Lipid droplet proteins in a Chlamydomonas reinhardtii abhd1-2 insertional mutant versus wild type

ABHD1 is a lipid droplet-associated α/β hydrolase in Chlamydomonas reinhardtii that acts as a lipase on lyso-DGTS, a lysolipid derived from the algal betaine lipid DGTS. The abhd1-2 mutant has an insertion in the tenth exon of the gene in strain CC4533. Droplets purified from nitrogen-starved mutant and parental cells were compared by label-free proteomics.

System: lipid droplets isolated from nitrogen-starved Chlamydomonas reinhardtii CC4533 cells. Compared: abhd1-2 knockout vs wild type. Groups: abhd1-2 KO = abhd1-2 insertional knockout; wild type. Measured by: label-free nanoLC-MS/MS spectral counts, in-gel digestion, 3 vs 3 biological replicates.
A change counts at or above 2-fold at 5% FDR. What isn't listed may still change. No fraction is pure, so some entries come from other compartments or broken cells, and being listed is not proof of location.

Of 624 proteins compared, none was higher and 1 lower in “abhd1-2 KO” than in “wild type”.

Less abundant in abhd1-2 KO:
* CHLRE_12g540550v5 AB hydrolase-1 domain-containing protein | 51x, 3/3 agree, q=0.0001

ABHD1 falls, confirming loss of the protein from the droplet surface. The three replicates per strain came from only two independent droplet isolations, so they are not fully independent.